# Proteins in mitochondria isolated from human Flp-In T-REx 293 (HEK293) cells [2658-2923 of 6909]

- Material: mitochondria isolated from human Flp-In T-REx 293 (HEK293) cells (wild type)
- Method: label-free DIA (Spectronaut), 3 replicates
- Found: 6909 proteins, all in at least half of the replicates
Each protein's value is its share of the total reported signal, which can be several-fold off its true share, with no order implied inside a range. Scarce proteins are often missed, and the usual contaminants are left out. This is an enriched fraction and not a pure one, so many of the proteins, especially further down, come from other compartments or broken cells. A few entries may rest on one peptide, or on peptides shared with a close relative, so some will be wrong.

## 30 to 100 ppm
- ABCA3 [Q99758] [known location: endosome and multivesicular body membrane]
- ABCB1 [P08183] [known location: cell membrane and apical cell membrane]
- ABHD16A [O95870] [known location: membrane]
- ACYP1 [P07311]
- ADPRS [Q9NX46] [known location: nucleus and cytoplasm]
- AGA [P20933] [known location: lysosome]
- AGPAT4 [Q9NRZ5] [known location: endoplasmic reticulum]
- AGRN [O00468] [known location: secreted and extracellular space]
- AGTRAP [Q6RW13] [known location: endoplasmic reticulum and Golgi]
- AHCYL2 [Q96HN2] [known location: cytoplasm and microsome]
- AIF1L [Q9BQI0] [known location: cytoplasm and cytoskeleton]
- AIP [O00170] [known location: cytoplasm]
- ALDOC [P09972]
- AMMECR1 [Q9Y4X0] [known location: nucleus]
- ANK3 [Q12955] [known location: cytoplasm and cytoskeleton]
- AP3D1 [O14617] [known location: cytoplasm and Golgi]
- APOL2 [Q9BQE5] [known location: cytoplasm]
- APPL1 [Q9UKG1] [known location: early endosome membrane and nucleus]
- ARFIP1 [P53367] [known location: Golgi]
- ARFRP1 [Q13795] [known location: Golgi]
- ARL2 [P36404] [known location: mitochondrion and cytoplasm]
- ARRDC1 [Q8N5I2] [known location: cell membrane]
- ARVCF [O00192] [known location: cell junction and adherens junction]
- ATP2C1 [P98194] [known location: Golgi]
- ATP6V1C2 [Q8NEY4]
- ATXN2 [Q99700] [known location: cytoplasm]
- BAZ1A [Q9NRL2] [known location: nucleus]
- BCL2L1 [Q07817] [known location: mitochondrion and cytoplasmic vesicle]
- BLOC1S1 [P78537] [known location: mitochondrion and cytoplasm]
- BOLA1 [Q9Y3E2] [known location: mitochondrion]
- BORCS7 [Q96B45] [known location: lysosome]
- BRI3 [O95415] [known location: lysosome and cytoplasm]
- CA12 [O43570] [known location: membrane and cell membrane]
- CARD19 [Q96LW7] [known location: nucleus and endoplasmic reticulum]
- CARMIL1 [Q5VZK9] [known location: cytoplasm and cytoskeleton]
- CBFB [Q13951] [known location: nucleus]
- CCAR2 [Q8N163] [known location: nucleus and cytoplasm]
- CCDC12 [Q8WUD4]
- CCNB1 [P14635] [known location: cytoplasm and nucleus]
- CDH1 [P12830] [known location: cell junction and adherens junction]
- CDK5RAP1 [Q96SZ6] [known location: mitochondrion]
- CEP97 [Q8IW35] [known location: cytoplasm and cytoskeleton]
- CGREF1 [Q99674] [known location: secreted]
- CHCHD7 [Q9BUK0] [known location: mitochondrion]
- CHORDC1 [Q9UHD1]
- CHST14 [Q8NCH0] [known location: Golgi]
- CIAPIN1 [Q6FI81] [known location: cytoplasm and nucleus]
- CKAP5 [Q14008] [known location: cytoplasm and cytoskeleton]
- CNK3/IPCEF1/CNKSR3 [G9CGD6]
- CNNM2 [Q9H8M5] [known location: cell membrane]
- CNOT2 [Q9NZN8] [known location: cytoplasm and nucleus]
- CNTNAP1 [P78357] [known location: membrane and cell junction]
- COPE [O14579] [known location: cytoplasm and Golgi]
- COPS8 [Q99627] [known location: cytoplasm and nucleus]
- CPNE1 [Q99829] [known location: nucleus and cytoplasm]
- CRYZL1 [O95825] [known location: early endosome]
- CSNK1A1 [P48729] [known location: cytoplasm and cytoskeleton]
- CSTF2 [P33240] [known location: nucleus]
- CWC27 [Q6UX04] [known location: nucleus]
- D2HGDH [Q8N465] [known location: mitochondrion]
- DCAF7 [P61962] [known location: cytoplasm and nucleus]
- DCUN1D5 [Q9BTE7] [known location: nucleus and cytoplasm]
- DGLUCY [Q7Z3D6] [known location: mitochondrion]
- DIAPH1 [O60610] [known location: cell membrane and cell projection]
- DNAJC1 [Q96KC8] [known location: endoplasmic reticulum and nucleus]
- DNPH1 [O43598] [known location: cytoplasm and nucleus]
- DR1 [Q01658] [known location: nucleus]
- EEPD1 [Q7L9B9]
- EGFR [P00533] [known location: cell membrane and endoplasmic reticulum]
- EIF4A2 [Q14240]
- ETHE1 [O95571] [known location: cytoplasm and nucleus]
- EXOC7 [Q9UPT5] [known location: cytoplasm and cytosol]
- EXOG [Q9Y2C4] [known location: mitochondrion]
- FAF1 [Q9UNN5] [known location: nucleus]
- FAM120A [Q9NZB2] [known location: cytoplasm and cell membrane]
- FAM234A [Q9H0X4] [known location: membrane]
- FAM234B [A2RU67] [known location: membrane and Golgi]
- FBXL20 [Q96IG2] [known location: cytoplasm]
- FIBP [O43427] [known location: nucleus and endomembrane system]
- FKRP [Q9H9S5] [known location: Golgi and secreted]
- FLII [Q13045] [known location: nucleus and cytoplasm]
- FNDC3A [Q9Y2H6] [known location: Golgi]
- FUT8 [Q9BYC5] [known location: Golgi]
- G6PD [P11413] [known location: cytoplasm and cytosol]
- GABPA [Q06546] [known location: nucleus]
- GALNT1 [Q10472] [known location: Golgi and secreted]
- GCAT [O75600] [known location: mitochondrion and nucleus]
- GCC1 [Q96CN9] [known location: cytoplasm and Golgi]
- GDI1 [P31150] [known location: cytoplasm and Golgi]
- GET3 [O43681] [known location: cytoplasm and endoplasmic reticulum]
- GIT1 [Q9Y2X7] [known location: cytoplasm and synapse]
- GMNN [O75496] [known location: cytoplasm and nucleus]
- GNAZ [P19086] [known location: membrane]
- GNPNAT1 [Q96EK6] [known location: Golgi and endosome membrane]
- GOLPH3L [Q9H4A5] [known location: Golgi]
- GPAT4 [Q86UL3] [known location: endoplasmic reticulum]
- GPM6B [Q13491] [known location: cell membrane]
- GPRIN1 [Q7Z2K8] [known location: cell membrane and cell projection]
- GPS1 [Q13098] [known location: cytoplasm and nucleus]
- GRK6 [P43250] [known location: membrane]
- GTF2E1 [P29083] [known location: nucleus]
- GUF1 [Q8N442] [known location: mitochondrion]
- HDAC1 [Q13547] [known location: nucleus]
- HGFAC [Q04756] [known location: secreted]
- HOMER1 [Q86YM7] [known location: cytoplasm and postsynaptic density]
- HSPH1 [Q92598] [known location: cytoplasm]
- HYPK [Q9NX55] [known location: nucleus and cytoplasm]
- IFRD1 [O00458]
- IGF1R [P08069] [known location: cell membrane]
- IGFBP2 [P18065] [known location: secreted]
- IMPDH2 [P12268] [known location: cytoplasm and nucleus]
- INF2 [Q27J81] [known location: cytoplasm and perinuclear region]
- IPO4 [Q8TEX9] [known location: cytoplasm and nucleus]
- IST1 [P53990] [known location: cytoplasmic vesicle and cytoplasm]
- ITGA1 [P56199] [known location: membrane]
- ITPR1 [Q14643] [known location: endoplasmic reticulum and cytoplasmic vesicle]
- ITPRID2 [P28290] [known location: cytoplasm]
- KAT8 [Q9H7Z6] [known location: nucleus and chromosome]
- KCTD5 [Q9NXV2] [known location: cytoplasm and cytosol]
- KDELR1 [P24390] [known location: Golgi and cytoplasmic vesicle]
- KDM1A [O60341] [known location: nucleus and chromosome]
- KIDINS220 [Q9ULH0] [known location: membrane and late endosome]
- LACTB [P83111] [known location: mitochondrion]
- LETMD1 [Q6P1Q0] [known location: mitochondrion and nucleus]
- LMBR1 [Q8WVP7] [known location: membrane]
- LRRC8E [Q6NSJ5] [known location: cell membrane and endoplasmic reticulum]
- MCM7 [P33993] [known location: nucleus and chromosome]
- MCRIP1 [C9JLW8] [known location: nucleus and cytoplasm]
- MFGE8 [Q08431] [known location: membrane and secreted]
- MFSD3 [Q96ES6] [known location: membrane]
- MFSD4B [Q5TF39] [known location: apical cell membrane]
- MICU2 [Q8IYU8] [known location: mitochondrion]
- MKI67 [P46013] [known location: chromosome and nucleus]
- MRTO4 [Q9UKD2] [known location: nucleus and nucleolus]
- MSH2 [P43246] [known location: nucleus and chromosome]
- MT-ND1 [P03886] [known location: mitochondrion]
- MT-ND5 [P03915] [known location: mitochondrion]
- MTPN [P58546] [known location: cytoplasm and nucleus]
- MZT1 [Q08AG7] [known location: cytoplasm and cytoskeleton]
- MZT2B [Q6NZ67] [known location: cytoplasm and cytoskeleton]
- NAA15 [Q9BXJ9] [known location: cytoplasm and nucleus]
- NAA50 [Q9GZZ1] [known location: cytoplasm and nucleus]
- NAP1L4 [Q99733] [known location: nucleus and cytoplasm]
- NEBL [O76041] [known location: cytoplasm]
- NID1 [P14543] [known location: secreted and extracellular space]
- NIT2 [Q9NQR4] [known location: cytoplasm]
- NMT1 [P30419] [known location: cytoplasm and cytosol]
- NTMT1 [Q9BV86] [known location: nucleus]
- NUCKS1 [Q9H1E3] [known location: nucleus and chromosome]
- NUP107 [P57740] [known location: nucleus and nuclear pore complex]
- NUP85 [Q9BW27] [known location: nucleus and nuclear pore complex]
- NUTF2 [P61970] [known location: cytoplasm and cytosol]
- NXT1 [Q9UKK6] [known location: nucleus and cytoplasm]
- OLA1 [Q9NTK5] [known location: cytoplasm and nucleus]
- OS9 [Q13438] [known location: endoplasmic reticulum]
- OTULINL [Q9NUU6] [known location: cytoplasm and endoplasmic reticulum]
- OXNAD1 [Q96HP4]
- OXSM [Q9NWU1] [known location: mitochondrion]
- OXSR1 [O95747] [known location: cytoplasm]
- PAFAH1B1 [P43034] [known location: cytoplasm and cytoskeleton]
- PAFAH1B3 [Q15102] [known location: cytoplasm]
- PALS1 [Q8N3R9] [known location: Golgi and cell membrane]
- PAXX [Q9BUH6] [known location: nucleus and chromosome]
- PDCD2L [Q9BRP1]
- PDE9A [O76083] [known location: cell projection and ruffle membrane]
- PDGFD [Q9GZP0] [known location: secreted]
- PDSS1 [Q5T2R2] [known location: mitochondrion]
- PELO [Q9BRX2] [known location: cytoplasm]
- PFN2 [P35080] [known location: cytoplasm and cytoskeleton]
- PIBF1 [Q8WXW3] [known location: cytoplasm and cytoskeleton]
- PIK3R3 [Q92569]
- PLCB3 [Q01970] [known location: cytoplasm and membrane]
- PLCD3 [Q8N3E9] [known location: membrane and cytoplasm]
- PLPP1 [O14494] [known location: cell membrane and apical cell membrane]
- PLSCR1 [O15162] [known location: cell membrane and nucleus]
- POLG2 [Q9UHN1] [known location: mitochondrion]
- PPAT [Q06203]
- PPID [Q08752] [known location: cytoplasm and nucleus]
- PPIH [O43447] [known location: nucleus and cytoplasm]
- PPP1R12A [O14974] [known location: cytoplasm and cytoskeleton]
- PRCC [Q92733] [known location: nucleus]
- PRMT5 [O14744] [known location: cytoplasm and nucleus]
- PRPSAP2 [O60256]
- PSEN1 [P49768] [known location: endoplasmic reticulum and Golgi]
- PSMB5 [P28074] [known location: cytoplasm and nucleus]
- PSMB7 [Q99436] [known location: cytoplasm and nucleus]
- PSMC2 [P35998] [known location: cytoplasm]
- PSMC4 [P43686] [known location: cytoplasm and nucleus]
- PSMC6 [P62333] [known location: cytoplasm and nucleus]
- PSMD6 [Q15008]
- PSMD8 [P48556]
- PTPMT1 [Q8WUK0] [known location: mitochondrion]
- PTPN11 [Q06124] [known location: cytoplasm and nucleus]
- PTPRA [P18433] [known location: cell membrane and cell junction]
- PTPRD [P23468] [known location: membrane]
- PUM1 [Q14671] [known location: cytoplasm and p-body]
- RAB1B [Q9H0U4] [known location: cytoplasm and membrane]
- RAB24 [Q969Q5] [known location: cytoplasm and cytosol]
- RAB27A [P51159] [known location: membrane and melanosome]
- RAB29 [O14966] [known location: cell membrane and cytoplasm]
- RAB39A [Q14964] [known location: cell membrane and cytoplasmic vesicle]
- RABL6 [Q3YEC7] [known location: cytoplasm and nucleus]
- RBM17 [Q96I25] [known location: nucleus]
- RBMS1 [P29558] [known location: nucleus]
- RBPMS [Q93062] [known location: nucleus and cytoplasm]
- RDH10 [Q8IZV5] [known location: microsome membrane and endoplasmic reticulum]
- RFC2 [P35250] [known location: nucleus]
- RFTN1 [Q14699] [known location: cell membrane and cytoplasm]
- RGS19 [P49795] [known location: membrane]
- ROCK1 [Q13464] [known location: cytoplasm and cytoskeleton]
- ROR2 [Q01974] [known location: cell membrane]
- RTL8C [A6ZKI3]
- RUFY2 [Q8WXA3] [known location: nucleus]
- SEC31A [O94979] [known location: cytoplasm and cytoplasmic vesicle]
- SF3B4 [Q15427] [known location: nucleus]
- SIL1 [Q9H173] [known location: endoplasmic reticulum]
- SLC12A7 [Q9Y666] [known location: cell membrane]
- SLC26A6 [Q9BXS9] [known location: cell membrane and apical cell membrane]
- SLC35B1 [P78383] [known location: endoplasmic reticulum]
- SLC35F6 [Q8N357] [known location: mitochondrion and lysosome]
- SLC37A3 [Q8NCC5] [known location: endoplasmic reticulum and lysosome]
- SLC39A1 [Q9NY26] [known location: cell membrane and endoplasmic reticulum]
- SLC46A1 [Q96NT5] [known location: cell membrane and apical cell membrane]
- SLCO4A1 [Q96BD0] [known location: cell membrane]
- SLK [Q9H2G2] [known location: cytoplasm]
- SMARCC2 [Q8TAQ2] [known location: nucleus]
- SMC2 [O95347] [known location: nucleus and cytoplasm]
- SMPDL3B [Q92485] [known location: secreted and cell membrane]
- SMU1 [Q2TAY7] [known location: cytoplasm and nucleus]
- SNTB1 [Q13884] [known location: cell membrane and sarcolemma]
- SORBS3 [O60504] [known location: cell junction and cytoplasm]
- SPG7 [Q9UQ90] [known location: mitochondrion]
- SPR [P35270] [known location: cytoplasm]
- SRI [P30626] [known location: cytoplasm and sarcoplasmic reticulum membrane]
- STING1 [Q86WV6] [known location: endoplasmic reticulum and cytoplasm]
- STK11IP [Q8N1F8] [known location: cytoplasm]
- STX5 [Q13190] [known location: endoplasmic reticulum and Golgi]
- SYAP1 [Q96A49] [known location: cytoplasm and perinuclear region]
- TAOK3 [Q9H2K8] [known location: cytoplasm and cell membrane]
- TAX1BP3 [O14907] [known location: cytoplasm and nucleus]
- TDRKH [Q9Y2W6] [known location: cytoplasm and mitochondrion]
- THNSL1 [Q8IYQ7]
- TLE3 [Q04726] [known location: nucleus]
- TLN2 [Q9Y4G6] [known location: cytoplasm and cell junction]
- TMEM135 [Q86UB9] [known location: mitochondrion and peroxisome]
- TMEM59 [Q9BXS4] [known location: late endosome membrane and lysosome]
- TMOD3 [Q9NYL9] [known location: cytoplasm and cytoskeleton]
- TOR3A [Q9H497] [known location: cytoplasm and endoplasmic reticulum]
- TPP2 [P29144] [known location: cytoplasm and nucleus]
- TPT1 [P13693] [known location: cytoplasm]
- TRAK1 [Q9UPV9] [known location: cytoplasm and nucleus]
- TRIOBP [Q9H2D6] [known location: nucleus and cytoplasm]
- TXNDC16 [Q9P2K2] [known location: secreted and endoplasmic reticulum]
- U2SURP [O15042] [known location: nucleus]
- UBAP2 [Q5T6F2] [known location: nucleus and chromosome]
- UBE2J1 [Q9Y385] [known location: endoplasmic reticulum]
- UBL4A [P11441] [known location: cytoplasm and cytosol]
- UBTD1 [Q9HAC8]
- UBTD2 [Q8WUN7] [known location: cytoplasm]
- UNC45A [Q9H3U1] [known location: cytoplasm and perinuclear region]
- UPF3B [Q9BZI7] [known location: nucleus and cytoplasm]
- VPS25 [Q9BRG1] [known location: cytoplasm and endosome membrane]
- WBP2 [Q969T9] [known location: cytoplasm and nucleus]
- WIPF2 [Q8TF74] [known location: cytoplasm and cytoskeleton]
- YY1 [P25490] [known location: nucleus]
- ZCCHC3 [Q9NUD5] [known location: cytoplasm]